Glycine zipper 2TM domain-containing protein (PA1053) in Pseudomonas aeruginosa

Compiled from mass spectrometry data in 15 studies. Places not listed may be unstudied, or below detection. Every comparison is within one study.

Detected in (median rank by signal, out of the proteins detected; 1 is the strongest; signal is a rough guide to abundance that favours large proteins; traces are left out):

* cultured cells [rank 120 of 2800 (10 studies, middle half 88 to 210)]
* cultured cells (Pseudomonas aeruginosa with Pseudomonas phage WCHPA-P1) [rank 180 of 3400 (1 study)]
* intracellular in epithelial cells (Pseudomonas aeruginosa with Homo sapiens) [rank 200 of 4200 (1 study)]
* cultured cells (Pseudomonas aeruginosa with Pseudomonas phage phiKZ) [rank 430 of 3000 (2 studies, 320 to 540)]

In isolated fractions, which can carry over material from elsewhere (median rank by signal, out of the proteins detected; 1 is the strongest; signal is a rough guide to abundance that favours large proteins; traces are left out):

* cultured cells, membranes [rank 11 of 430 (1 study)]
* cultured cells, extracellular vesicles [rank 25 of 1500 (2 studies, 15 to 35)]
* cultured cells, soluble fraction [rank 320 of 2200 (1 study)]

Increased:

* carbenicillin (4 h) vs untreated 4 h control — Pseudomonas aeruginosa clinical isolate LESB58 grown in cation-adjusted Mueller-Hinton broth — 1.9-fold (n=4)

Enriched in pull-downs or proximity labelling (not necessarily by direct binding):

* 20 µM D3 probe enrichment vs DMSO — streptavidin enrichments of D3 probe-labelled proteins from Pseudomonas aeruginosa PAO1 cells — 2.3-fold (n=4)
* 100 µM D3 probe enrichment vs DMSO — streptavidin enrichments of D3 probe-labelled proteins from Pseudomonas aeruginosa PAO1 cells — 2.1-fold (n=4)
* 10 µM D3 probe enrichment vs DMSO — streptavidin enrichments of D3 probe-labelled proteins from Pseudomonas aeruginosa PAO1 cells — 14-fold (n=4)